== Drosophila melanogaster CG6020 (NADH dehydrogenase (Ubiquinone) 39 kDa subunit, isoform A) ==

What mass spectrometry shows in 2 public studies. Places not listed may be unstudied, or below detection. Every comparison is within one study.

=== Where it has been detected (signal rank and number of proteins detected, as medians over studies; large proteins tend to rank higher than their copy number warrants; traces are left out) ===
  whole body  no. 390 of 3100 (1 study)
  female reproductive tract  no. 440 of 1700 (1 study)
  male accessory gland  no. 720 of 1500 (1 study)